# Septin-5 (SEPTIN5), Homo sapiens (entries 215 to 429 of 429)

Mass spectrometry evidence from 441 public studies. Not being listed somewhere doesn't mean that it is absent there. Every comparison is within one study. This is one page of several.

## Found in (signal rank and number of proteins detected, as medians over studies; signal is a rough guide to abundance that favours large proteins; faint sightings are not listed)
  bronchial epithelial cells (Homo sapiens with Severe acute respiratory syndrome coronavirus 2) [#3300 of 5400 (1 study)]
  HAP1 cells [#4100 of 8100 (4 studies, 2100 to 5100)]
  MOLM-13 cells [#3700 of 6600 (2 studies, 1500 to 5800)]
  BT40 cells [#3100 of 4600 (1 study)]
  DAOY cells [#3900 of 7000 (1 study)]
  HEK293T cells [#4100 of 7800 (8 studies, middle half 3400 to 5900)]
  kidney tubules [#3300 of 5000 (1 study)]
  synovial fibroblasts [#3700 of 6000 (1 study)]
  HMC3 cells [#4300 of 8100 (2 studies, 3300 to 5300)]
  dermal microvascular endothelial cells [#3900 of 6500 (1 study)]
  SKM-1 cells [#3800 of 6000 (1 study)]
  MIA PaCa-2 cells [#3900 of 6500 (4 studies, 2700 to 4600)]
  fibroblasts (Homo sapiens with Murine respirovirus) [#4200 of 7300 (1 study)]
  ovarian tumor [#4100 of 6800 (2 studies, 3900 to 4200)]
  mobilized peripheral blood CD34+ cells [#4500 of 8300 (1 study)]
  endothelial colony forming cells [#4500 of 8300 (1 study)]
  neural stem cells [#4600 of 8400 (2 studies, 3600 to 5500)]
  A2780 cells [#4300 of 7300 (1 study)]
  fibroblasts [#4300 of 7000 (2 studies, 4200 to 4300)]
  liver spheroids [#4000 of 5900 (1 study)]
  lung [#4000 of 5800 (3 studies, 2700 to 4000)]
  OCI-AML2 cells [#4100 of 6100 (1 study)]
  valve interstitial cells [#4700 of 7600 (1 study)]
  LPS141 cells [#4400 of 6600 (1 study)]
  foreskin fibroblasts [#4600 of 7200 (1 study)]
  HUVEC [#5200 of 8900 (2 studies, 4600 to 5900)]
  liver metastasis [#4700 of 7000 (1 study)]
  HEK293 cells [#4800 of 7100 (5 studies, 3900 to 5500)]
  MelJuSo cells [#4600 of 6700 (1 study)]
  HT-29 cells [#4900 of 7500 (1 study)]
  MV4-11 cells [#4900 of 7400 (1 study)]
  Ewing sarcoma cells [#4900 of 7300 (1 study)]
  BT-474 cells [#5100 of 8000 (2 studies, 3800 to 6400)]
  liver endothelial cells [#5400 of 8400 (1 study)]
  Calu-3 cells (Homo sapiens with Severe acute respiratory syndrome coronavirus 2) [#5100 of 7400 (1 study)]
  A375 cells [#5500 of 8600 (2 studies, 5100 to 5900)]
  RKO cells [#5100 of 7300 (1 study)]
  blood outgrowth endothelial cells [#5500 of 8300 (1 study)]
  IMR-90 cells [#5700 of 8800 (1 study)]
  A549 cells [#5700 of 8600 (2 studies, 5100 to 6400)]
  lymphoma cell lines [#6100 of 9100 (1 study)]
  HCT116 cells [#6000 of 9000 (3 studies, 3100 to 7400)]
  induced pluripotent stem cells [#6000 of 8800 (2 studies, 5400 to 6500)]

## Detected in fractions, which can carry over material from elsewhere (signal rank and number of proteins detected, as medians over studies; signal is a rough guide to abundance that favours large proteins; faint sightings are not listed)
  frontal cortex, high-speed pellet [#51 of 1100 (1 study)]
  angular gyrus, Sarkosyl-soluble fraction [#120 of 4000 (1 study)]
  cerebral cortex, synaptoneurosomes [#290 of 5400 (1 study)]
  brain, sarkosyl-insoluble fraction [#210 of 2500 (1 study)]
  frontal cortex, aggregate-depleted supernatant [#210 of 1500 (1 study)]
  cerebral cortex, insoluble fraction [#190 of 1200 (1 study)]
  frontal cortex, sarkosyl-insoluble fraction [#280 of 2100 (1 study)]
  angular gyrus, sarkosyl-insoluble fraction [#530 of 7500 (1 study)]
  brain, total lysate [#200 of 1100 (1 study)]
  brain, extracellular vesicles [#300 of 2400 (2 studies, 160 to 440)]
  frontal cortex, extracellular matrix [#200 of 900 (1 study)]
  Brodmann area 39 cortex, sarkosyl-insoluble fraction [#250 of 1200 (1 study)]
  cerebral cortex, synaptosomes [#220 of 840 (1 study)]
  spinal cord, synaptoneurosomes [#560 of 5500 (1 study)]
  hippocampus, extracellular vesicles [#230 of 870 (1 study)]
  white matter, extracellular vesicles [#480 of 3500 (1 study)]
  fetal cortex cerebroids, soluble ECM fraction [#440 of 2800 (1 study)]
  caudate nucleus, extracellular vesicles [#240 of 840 (1 study)]
  cerebral cortex, microvessels [#660 of 6100 (1 study)]
  iPSC-derived cortical neurons, insoluble fraction [#480 of 3200 (1 study)]
  substantia nigra, synaptosomes [#290 of 1100 (1 study)]
  brain white matter, myelin [#640 of 4600 (1 study)]
  iPSC-derived motor neurons, synaptosomes [#550 of 3300 (1 study)]
  fetal cortex cerebroids, cellular CHAPS-soluble fraction [#520 of 2700 (1 study)]
  fetal cortex cerebroids, insoluble extracellular matrix fraction [#500 of 2500 (1 study)]
  brain, extracellular matrix [#360 of 1200 (1 study)]
  cerebral cortex, sarkosyl-insoluble fraction [#450 of 1800 (1 study)]
  substantia nigra, neuromelanin granules [#460 of 1800 (1 study)]
  middle frontal gyrus, membranes [#500 of 1700 (1 study)]
  platelets, secretome [#540 of 1900 (1 study)]
  iPSC-derived astrocytes, extracellular vesicles [#910 of 3600 (1 study)]
  hippocampus, RIPA buffer extract [#1200 of 4200 (1 study)]
  hippocampus, lysis buffer extract [#1200 of 4300 (1 study)]

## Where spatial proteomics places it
  plasma membrane (UniProt gives cytoplasm and cytoskeleton) [U2OS cells, HEK293 cells, iNeurons]
  centrosome [HEK293 cells]

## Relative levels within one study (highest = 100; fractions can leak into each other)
  bone cancer cell lines 100, prostate cancer cell lines 31, central nervous system cancer cell lines 31, pleura cancer cell lines 28, down to thyroid cancer cells 4
  HCC1569 cells 100, HCC1187 cells 93, MCF7 cells 34, BT-549 cells 24, down to HCC70 cells 16
  MDA-MB-157 cells 100, MCF7 cells 68, T47D cells 55, HCC1143 cells 41, down to BT-20 cells 25
  HCC2157 cells 100, HCC1599 cells 72, MDA-MB-453 cells 37, SUM185PE cells 33, down to MDA-MB-468 cells 16
  cortical neurons 100, neural progenitor cells 1, induced pluripotent stem cells 1
  foreskin fibroblasts 100, embryoid bodies 26, embryonic stem cells 15
  foreskin fibroblasts 100, embryoid bodies 53, embryonic stem cells 17
  SH-4 cells 100, SK-MEL-1 cells 76, SK-MEL-3 cells 64, A375 cells 34, down to RPMI-7951 cells 11
  COR-L24 cells 100, TT cells 24, KYSE-270 cells 21
  U2OS cells 100, HEK293T cells 14, HCT116 cells 10, RPE1 cells 9
  SNU-182 cells 100, Hep3B cells 2, PH5CH hepatocytes 1, HLF cells 1, down to HLE cells 1
  K562 cells 100, MCF7 cells 60, Jurkat cells 32, LPS141 cells 22, down to SK-MEL-147 cells 21
  SNU-182 cells 100, Hep3B cells 2, PH5CH cells 1, HLF cells 1, down to HLE cells 1
  fractions of neural stem cells: cytosol 100, whole 77, nucleus 34
  fractions of HEK293T cells: SEC61b-positive ER membrane vesicles 100, whole 55, microsomes 31

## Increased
  22Rv1 prostate cancer cells vs benign RWPE-1 cells, both in MEM [human 22Rv1 prostate cancer cells vs human RWPE-1 benign prostate epithelial cells]: quantified only in 22Rv1 (n=3)
  thalidomide-degrader-resistant vs parental [human A1847 ovarian cancer cells]: quantified only in Thal-resistant (n=4)
  day 43 vs day 0 of differentiation [human cerebral organoids derived from stem cells]: 1.6× (n=4)
  day 70 vs day 0 of differentiation [human cerebral organoids derived from stem cells]: 2.6× (n=4)
  day 120 vs day 0 of differentiation [human cerebral organoids derived from stem cells]: 2.7× (n=4)
  neurons vs neural progenitor cells [cortical neurons differentiated from human induced pluripotent stem cells vs neural progenitor cells differentiated from human induced pluripotent stem cells]: 56× (n=6)
  14 days of differentiation (PBS) vs undifferentiated [human neural stem cells differentiated in culture for 14 days vs human neural stem cells in culture]: 5.5× (n=3)
  embryoid body differentiation vs undifferentiated stem cells [embryoid bodies differentiated from human H9 embryonic stem cells vs human H9 embryonic stem cells]: 1.7× (n=3)
  embryoid body differentiation vs undifferentiated stem cells [embryoid bodies differentiated from human HS980 embryonic stem cells vs human HS980 embryonic stem cells]: 2.8× (n=3)
  SBDS siRNA vs AllStars control siRNA, 2 days [human foreskin fibroblast line hFF]: 1.8× (n=3)
  YRDC knockdown vs control knockdown, both in high threonine medium [human GSC456 glioblastoma stem cells]: 1.5× (n=4)
  KRAS G12D vs wild-type KRAS expression [human HEK293 Flp-In T-REx cells with tetracycline-induced KRAS-APEX2 fusion]: 2.3× (n=3)
  KRAS G13D vs wild-type KRAS expression [human HEK293 Flp-In T-REx cells with tetracycline-induced KRAS-APEX2 fusion]: 1.7× (n=3)
  COX6B1 knockout vs wild type [human HEK293 cells]: 1.8× (n=3)
  ATP5F1B knockout vs wild type [human HEK293 cells]: 1.5× (n=3)
  chronic heat stress 39 °C for 4 days vs 37 °C, wild type [human HEK293T cells]: 1.6× (n=3)
  chronic heat stress 39 °C for 4 days vs 37 °C, Hsp90β knockout [human HEK293T cells]: 2.2× (n=3)
  sodium butyrate (0.5 mM, 5 days) vs undifferentiated [human HL-60 clone 15 cells]: 1.7× (n=4)
  serum starvation (0.01% FBS, 1 day) vs complete medium [proliferative early-passage human IMR90 lung fibroblasts]: 1.6× (n=3)
  Ngn2-induced neurons (18 days) vs hiPSCs [human hiPSC-derived Ngn2-induced neurons vs human hiPSCs]: 47× (n=2)
  day 8 vs day 0 of neuronal differentiation [H9 human embryonic stem cells differentiating into induced neurons by NGN2 induction]: 1.3× (n=2)
  day 10 vs day 0 of neuronal differentiation [H9 human embryonic stem cells differentiating into induced neurons by NGN2 induction]: 2.4× (n=2)
  day 12 vs day 0 of neuronal differentiation [H9 human embryonic stem cells differentiating into induced neurons by NGN2 induction]: 4.6× (n=2)
  9 days of differentiation vs undifferentiated iPSCs [human iPSC-derived NGN2-induced glial-free excitatory neurons (igNeurons) differentiated from iPSCs]: quantified only in Day 9 (n=3)
  day 15 vs day 9 of differentiation [human iPSC-derived NGN2-induced glial-free excitatory neurons (igNeurons) differentiated from iPSCs]: 2.1× (n=3)
  day 40 neurons vs undifferentiated iPSCs [human iPSC-derived NGN2-induced glial-free excitatory neurons (igNeurons) differentiated from iPSCs]: quantified only in Day 40 (n=3)
  day 7 of neuronal induction vs undifferentiated iPSCs [human iPSC-derived cells carrying doxycycline-inducible NGN2, cultured feeder-free]: 14× (n=3)
  day 14 of neuronal induction vs undifferentiated iPSCs [human iPSC-derived cells carrying doxycycline-inducible NGN2, cultured feeder-free]: 27× (n=3)
  day 60 vs day 5 of maturation, wild type [human iPSC-derived cardiomyocytes]: 66× (n=3)
  day 60 vs day 5 of maturation, cTnC D65A mutant [human iPSC-derived cardiomyocytes]: 170× (n=3)
  day 7 of neuronal differentiation vs undifferentiated iPSCs [human KOLF2.1J iPSCs differentiated into neurons in culture]: 11× (n=5)
  day 10 of neuronal differentiation vs undifferentiated iPSCs [human KOLF2.1J iPSCs differentiated into neurons in culture]: 24× (n=5)
  day 14 of neuronal differentiation vs undifferentiated iPSCs [human KOLF2.1J iPSCs differentiated into neurons in culture]: 35× (n=5)
  day 21 of neuronal differentiation vs undifferentiated iPSCs [human KOLF2.1J iPSCs differentiated into neurons in culture]: 49× (n=5)
  day 28 of neuronal differentiation vs undifferentiated iPSCs [human KOLF2.1J iPSCs differentiated into neurons in culture]: 61× (n=5)
  day 5 vs day 0 of doxycycline-induced NGN3 differentiation [human NGN3-inducible iPSC-derived neurons (NGN3m line) differentiated in culture]: quantified only in Day 5 (n=3)
  day 5 vs day 3 of doxycycline-induced NGN3 differentiation [human NGN3-inducible iPSC-derived neurons (NGN3m line) differentiated in culture]: quantified only in Day 5 (n=3)
  PMA vs untreated, in SNORD127-inactivated cells [human K562 cells with SNORD127 gene inactivated]: 2.7× (n=3)
  PMA vs untreated, in SNORD98-inactivated cells [human K562 cells with SNORD98 gene inactivated]: 2.9× (n=4)
  PMA vs untreated, in SNORD91A-inactivated cells [human K562 cells with SNORD91A gene inactivated]: 1.9× (n=4)
  day 34 vs day 22 of differentiation [kidney organoids differentiated from human induced pluripotent stem cells]: 2.8× (n=3)
  differentiation day 1 (24 h) vs proliferating myoblasts (day -1) [immortalized human KM155C25 skeletal muscle satellite cells]: 1.5× (n=3)
  differentiation day 2 (48 h) vs proliferating myoblasts (day -1) [immortalized human KM155C25 skeletal muscle satellite cells]: 1.7× (n=3)
  differentiation day 3 (72 h) vs proliferating myoblasts (day -1) [immortalized human KM155C25 skeletal muscle satellite cells]: 2× (n=3)
  differentiation day 4 (96 h) vs proliferating myoblasts (day -1) [immortalized human KM155C25 skeletal muscle satellite cells]: 2.5× (n=3)
  hepatocellular carcinoma tumor vs adjacent non-tumor tissue [liver tissue from patients with hepatocellular carcinoma]: 3.1× (n=124)
  LNCaP prostate cancer cells vs benign RWPE-1 cells, both in MEM [human LNCaP prostate cancer cells vs human RWPE-1 benign prostate epithelial cells]: quantified only in LNCaP (n=3)
  day 15 of differentiation vs day 0, wild type [human LUHMES cells differentiated towards neurons in culture]: quantified only in WT day 15 (n=3)
  lung tumor vs normal tumor-adjacent tissue [lung tissue of non-small cell lung cancer patients]: 1.5× (n=25)
  STARD7 shRNA knockdown vs control shRNA [human MCF7 breast cancer cells]: 1.9× (n=3)
  cisplatin-resistant vs cisplatin-sensitive [human MDA-MB-231 triple-negative breast cancer cells]: 1.5× (n=3)
  differentiation time point 10 vs time point 1 [human iPSC-derived patterned motor neurons]: 12× (n=2)
  day 10 vs day 1 of differentiation, without IGF1 [primary human myotubes differentiated in culture from skeletal muscle myoblasts in serum-free medium]: 1.7× (n=4)
  day 10 vs day 1 of differentiation, with IGF1 [primary human myotubes differentiated in culture from skeletal muscle myoblasts in serum-free medium]: 2× (n=4)
  RMC-7977 (168 h) vs DMSO [human PANC-1 pancreatic cancer cells]: 1.5× (n=3)
  PC3 prostate cancer cells vs benign RWPE-1 cells, both in MEM [human PC3 prostate cancer cells vs human RWPE-1 benign prostate epithelial cells]: quantified only in PC3 (n=3)
  doxycycline-induced EWSR1-FLI1 knockdown vs untreated [human POE Ewing sarcoma cells with doxycycline-inducible EWSR1-FLI1 shRNA]: 1.5× (n=3)
  day 8 vs day 0 of neuronal induction, 2D culture [human ReNcell neural stem cells differentiated into neurons]: 2× (n=2)
  day 18 vs day 0 of neuronal induction, 2D culture [human ReNcell neural stem cells differentiated into neurons]: 2.8× (n=2)
  day 3 vs day 0 of neuronal induction, 3D culture [human ReNcell neural stem cells differentiated into neurons]: 1.7× (n=2)
  day 8 vs day 0 of neuronal induction, 3D culture [human ReNcell neural stem cells differentiated into neurons]: 1.9× (n=2)
  day 18 vs day 0 of neuronal induction, 3D culture [human ReNcell neural stem cells differentiated into neurons]: 1.7× (n=2)
  differentiated vs undifferentiated, wild type [human SH-SY5Y neuroblastoma cells]: 2.9× (n=3)
  FT671 vs DMSO, undifferentiated [human SH-SY5Y neuroblastoma cells]: 3.2× (n=3)
  periprosthetic joint infection vs non-infectious arthroplasty failure [sonicate fluid from arthroplasty components removed at revision surgery from people]: 4.4× (n=24)
  day 60 vs day 40 [intact dorsal forebrain-enriched telencephalic organoids grown from human H9 embryonic stem cells]: 1.5× (n=3)
  day 90 vs day 60 [intact dorsal forebrain-enriched telencephalic organoids grown from human H9 embryonic stem cells]: 1.3× (n=3)

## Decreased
  adrenocortical tumour vs normal adrenal tissue [adrenal gland tissue from children]: 1.6× (n=32)
  Alzheimer's disease vs age-matched controls [angular gyrus of human brain, sarkosyl-insoluble fraction]: 1.6× (n=44)
  colorectal cancer vs adenoma [colorectal carcinoma tissue vs colorectal adenoma tissue]: 2.8× (n=30)
  rosiglitazone vs solvent control [adipocytes differentiated in culture from stromal vascular fraction cells of human subcutaneous adipose tissue]: 2.7× (n=7)
  DAP5 shRNA knockdown vs non-targeting shRNA [human H9 embryonic stem cells grown on Matrigel after passage on mouse feeder fibroblasts]: 1.7× (n=4)
  doxycycline-induced EWSR1-FLI1 knockdown vs untreated [human EW-7 Ewing sarcoma cells with doxycycline-inducible EWSR1-FLI1 shRNA]: 1.6× (n=3)
  cerebral amyloid angiopathy vs non-demented controls (Braak 0-3) [frontal cortex tissue homogenates from human donors]: 1.7× (n=5)
  HBO1 overexpression vs empty vector [human HEK293T cells]: quantified only in vector control (n=3)
  14 days on 2D polystyrene vs day 0 [CD34-positive hematopoietic stem cells from mobilized peripheral blood of healthy donors, expanded in vitro]: 3× (n=4)
  Torin2 (24 h) vs DMSO [human HMC3 microglial cells]: 1.8× (n=3)
  day 2 vs day 0 of neuronal differentiation [H9 human embryonic stem cells differentiating into induced neurons by NGN2 induction]: 1.5× (n=2)
  day 4 vs day 0 of neuronal differentiation [H9 human embryonic stem cells differentiating into induced neurons by NGN2 induction]: 1.9× (n=2)
  day 6 vs day 0 of neuronal differentiation [H9 human embryonic stem cells differentiating into induced neurons by NGN2 induction]: 1.7× (n=2)
  lesional vs non-lesional skin of psoriasis patients [laser-microdissected inner epidermis (excluding stratum corneum) of human skin biopsies]: 1.5× (n=8)
  lesional psoriasis skin vs healthy control skin [laser-microdissected inner epidermis (excluding stratum corneum) of human skin biopsies]: 1.8× (n=8)
  TNFα and IL-1β stimulation (14 days) vs unstimulated [small extracellular vesicles from the supernatant of human iPSC-derived astrocytes]: 1.8× (n=5)
  chronic BRAF-inhibitor resistant vs parental, both DMSO-treated [human K029A melanoma cells]: 5.1× (n=3)
  long-term zinc treatment vs untreated [human PC-3 prostate cancer cells]: 2.1× (n=3)
  48 h after enzymatic dissociation vs undissociated monolayer [human induced pluripotent stem cell-derived retinal pigment epithelium monolayers]: 1.7× (n=3)
  rosiglitazone vs DMSO (8 days) [in vitro differentiated human SGBS adipocytes]: 1.7× (n=3)
  10 µM TBBPS vs DMSO (8 days) [in vitro differentiated human SGBS adipocytes]: 1.6× (n=4)
  PMA-differentiated M0 macrophages vs undifferentiated THP-1 monocytes [PMA-differentiated human THP-1 macrophages vs human THP-1 cells]: 1.8× (n=3)
  type B3 thymoma vs type A thymoma [human thymus tissue]: 8× (n=5)
  2% DMSO vs N2B27 medium without DMSO [human naive pluripotent stem cells differentiated in 2D culture toward trophectoderm]: 1.9×
  temozolomide for 21 days vs untreated [human U251 glioblastoma cells under continuous temozolomide treatment]: 1.6× (n=5)
  TBXT-inhibiting DARPin D4 vs control DARPin E3_5, both with non-targeting sgRNA [human UM-Chor1 chordoma cells expressing Cas9]: 2.3× (n=3)
  TBXT-inhibiting DARPin D4 vs control DARPin E3_5, both with IGFBP3 knockout [human UM-Chor1 chordoma cells expressing Cas9]: 2.1× (n=3)
  MS chronic inactive lesion vs control white matter [laser-microdissected formalin-fixed post-mortem human brain tissue]: 2.8× (n=3)

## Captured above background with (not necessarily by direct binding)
  PIH1D1 BioID vs EGFP BioID, with FBS [streptavidin pull-downs of BioID-labelled proteins from human Flp-In T-REx 293 cells]: quantified only in PIH1D1 FBS (n=3)
  anti-IGF2BP3 pull-down vs control IgG, DMSO vehicle [anti-IGF2BP3 or control IgG immunoprecipitates from human HCT116 cells]: quantified only in IGF2BP3 DMSO (n=3)
  anti-IGF2BP3 pull-down vs control IgG, tunicamycin [anti-IGF2BP3 or control IgG immunoprecipitates from human HCT116 cells]: quantified only in IGF2BP3 tunicamycin (n=3)
  anti-IGF2BP3 pull-down with RNase wash vs control IgG, DMSO vehicle [anti-IGF2BP3 or control IgG immunoprecipitates from human HCT116 cells]: quantified only in IGF2BP3 DMSO RNase (n=3)
  GFP-TRIB2 pull-down vs GFP alone [anti-GFP pull-downs from human HEK293T cells transiently expressing GFP-fusion proteins]: 15× (n=3)
  endocytosed biotinylated capture vs control capture, hypoxia [streptavidin pull-downs from patient-derived glioblastoma culture U3017MG]: 5.9× (n=3)

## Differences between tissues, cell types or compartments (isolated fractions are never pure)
  density fraction 7 (mitochondria-enriched EVs) vs fraction 4 (endo-lysosomal-enriched EVs) [extracellular vesicles isolated by density gradient from postmortem brain tissue of individuals with Alzheimer's disease]: 2.2× lower (n=8)
  density fraction 8 vs fraction 1 [extracellular vesicles isolated by density gradient from postmortem brain tissue of individuals with Alzheimer's disease]: 2.2× lower (n=5)
  isolated cerebral vessels vs bulk cortical tissue [cortical brain tissue of healthy adult humans]: 4.1× lower (n=4)
  cortical plate vs ventricular zone [microdissected layers of human developing neocortex]: 7.8× higher (n=4, technical repeats)
  cultured fibroblasts vs cultured keratinocytes [Homo sapiens]: 3.2× lower (n=5)
  foreskin fibroblasts vs H9 embryonic stem cells [Homo sapiens]: 6.6× higher (n=3)
  foreskin fibroblasts vs HS980 embryonic stem cells [Homo sapiens]: 5.2× higher (n=3)
  neurites vs somata, wild-type ZNF804A [Homo sapiens iPSC-derived cortical neurons]: 2.2× higher (n=5)
  nucleus vs cytosol [human neural stem cells]: 2.7× lower (n=4)
  hSYN1::dTomato+ neurons vs SOX2::EGFP+ progenitors at day 40 [Homo sapiens]: 3× higher (n=3)
  hSYN1::dTomato+ neurons vs SOX2::EGFP+ progenitors at day 60 [Homo sapiens]: 2.4× higher (n=3)
  hSYN1::dTomato+ neurons vs SOX2::EGFP+ progenitors at day 90 [Homo sapiens]: 1.6× higher (n=3)
  hSYN1::dTomato+ neurons vs SOX2::EGFP+ progenitors at day 120 [Homo sapiens]: 1.5× higher (n=3)
  islets vs exocrine tissue, non-pregnant [Homo sapiens]: 2.2× higher (n=6)
  stroma vs tumor epithelium [Homo sapiens]: 3× higher (n=15)
  white matter vs cortex in control brain [laser-microdissected formalin-fixed post-mortem human brain tissue]: 3.4× lower (n=3)

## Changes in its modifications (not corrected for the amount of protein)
  S225 phosphorylation (Q99719): vvDD-IL2 vaccinia virus infection vs mock [human PANC-1 pancreatic carcinoma cells]: 1.5× lower (n=4)
  S327 phosphorylation (Q99719): 10% serum (10 min) vs untreated [human cardiac myocytes (HCM) in culture]: 1.7× lower (n=4)
  S327 phosphorylation (Q99719): 10% serum (10 min) vs untreated [human DLD-1 cells]: 2.2× lower (n=4)
  S327 phosphorylation (Q99719): 10% serum (10 min) vs untreated [human HaCaT cells]: 3.3× lower (n=4)
  T336 phosphorylation (Q99719): 10% serum (10 min) vs untreated [human cardiac myocytes (HCM) in culture]: 6.6× higher (n=4)